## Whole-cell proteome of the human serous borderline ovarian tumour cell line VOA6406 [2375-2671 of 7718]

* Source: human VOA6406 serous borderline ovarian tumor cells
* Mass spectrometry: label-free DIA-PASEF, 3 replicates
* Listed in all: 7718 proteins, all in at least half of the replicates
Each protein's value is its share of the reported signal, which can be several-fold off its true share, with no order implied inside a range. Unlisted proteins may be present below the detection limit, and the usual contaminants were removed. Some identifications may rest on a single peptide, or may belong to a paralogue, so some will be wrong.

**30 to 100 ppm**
AACS; AAR2; ABI1; ABI2; ACOX1; ACSF2; ACSF3; ADAM17; ADRM1; AFAP1L2; AHCTF1; AIDA; ALDH3B1; ANKFY1; ANKHD1; APOO; ARFGEF1; ARL4C; ARMT1; ASH2L; ATL3; ATP5MF; ATP6AP2.
ATP6V1H; ATXN2; BAG2; BET1; BICC1; BMS1; BUD23; Putative dispanin subfamily A member 2d (C9JQL5); CA2; CA8; CARM1; CARS2; CBX5; CCDC59; CCDC86; CD9; CDC73; CGN; CHAMP1; CHMP5; CHMP6; CLEC11A; CLPB.
CMTM4; COG2; COPS6; COPS8; CORO7; CPT1A; CRYBG1; CSNK1D; CTPS2; CWF19L1; CYB5A; CYSTM1; DCAF7; DCDC2; DDA1; DDRGK1; DDX10; DFFA; DLGAP5; DNAJC19; DNASE2; EIF1AD; EIF3M.
ELP5; EPN2; ERMP1; ESYT2; EVPL; EXOSC8; EXOSC9; F3; FAM234A; FAM98A; FBRSL1; FDX1; FGF2; FN1; FNDC3A; FOSL1; FTH1; FUCA1; FXR2; GAA; GALNT7; GCLC; GDI1.
GFM2; GNAQ; GOLGB1; GOLPH3; GOSR1; GPRC5A; GRK2; GTF2A1; GTF2B; GTF3C2; GTF3C3; GTPBP1; GUSB; HDAC7; HEXIM1; HGH1; HIP1; HIP1R; HLTF; HMGN4; ICAM1; IFI16; IL18R1.
ILVBL; INTS1; INTS3; IRGQ; ITGA5; ITPK1; KHDRBS3; KIF1B; L2HGDH; LAMTOR5; LARP4; LARS2; LAS1L; LCN2; LRRC57; LSS; M6PR; MALT1; MAPK1IP1L; MAPK3; MARK2; MCFD2; MCMBP.
MECR; METTL13; MRI1; MRPL14; MRPL23; MRPL4; MRPL48; MRPS11; MRPS33; MSI2; MTHFS; MYL6B; NCBP2; NCOR2; NDUFA6; NELFA; NELFB; NEMF; NFYC; NGFR; NHSL1; NIBAN1; NIP7.
NPLOC4; NR2F2; NRBP1; NSMCE4A; NUDT4; NUSAP1; NXF1; OAS3; OCLN; OGA; OSGEP; P4HA1; PACS1; PAK4; PAPSS1; PAPSS2; PARVA; PAWR; PBK; PCID2; PCYOX1; PDCD4; PDHB.
PDLIM5; PDPR; PEX11B; PGP; PIK3AP1; PITPNB; PKN2; PLOD1; PLP2; POGLUT3; POLB; POLR1B; POLR1D; POLR1G; POU5F1; PPIL4; PPP2R5E; PPP4C; PPT1; PRKCD; PRPF31; PRPF38A; PRXL2A.
PSMB9; PSPH; PTPN6; PUM1; PUS7; PYCR1; RAB10; RABGAP1; RAE1; RBM27; RDH11; RIC8A; RIC8B; RNF40; RPIA; RTRAF; S100A13; SAP18; SARG; SCAMP2; SCLY; SEC63; SEH1L.
SELENOF; SH3KBP1; SIAE; SKIC3; SMAD4; SMPD4; SMURF2; SMYD3; SNU13; SNX5; SORBS1; SPAG7; SPATS2L; SPC24; SPTLC2; SRC; SREK1; SRP14; SRPK1; SUGP1; SUGP2; SUN1; TACO1.
TBK1; TBRG4; TERF2; TIMM50; TIMM9; TMEM230; TMUB1; TONSL; TRAM1; TRIP12; TRIQK; TRMT10C; TRMT5; TUBGCP2; UBAC2; UBE3C; UBXN7; UCHL5; UHRF1; UNC93B1; USP47; UTP20; UTP4.
UXT; VBP1; VPS35L; VPS45; WASF2; WDR75; WIZ; XIAP; XPO7; XPR1; YARS2; ZBTB20; ZC3H11A; ZC3H13; ZC3H15; ZC3H18; ZC3H4; ZFP36L1; ZMAT2; ZMYND8; ZNF579.